SAUSA300_0985 Glutaredoxin domain-containing protein, Staphylococcus aureus [A0A0H2XEN4]

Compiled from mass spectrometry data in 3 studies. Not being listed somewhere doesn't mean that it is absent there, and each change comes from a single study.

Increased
  500 µM 2,2-dipyridyl (6 h) vs untreated — Staphylococcus aureus USA300 LAC wild-type cells grown in TSB — 1.7× (n=3)

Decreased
  6 µM L15 (5 h) vs DMSO — Staphylococcus aureus USA300 Lac (JE2) cells — 4.6× (n=4)
  growth on bovine serum vs growth on BHI — Staphylococcus aureus JE2 (MRSA) cultures grown on agar — 8.8× (n=5)
  growth in milk vs growth on BHI — Staphylococcus aureus JE2 (MRSA) cultures grown on agar — 5.7× (n=5)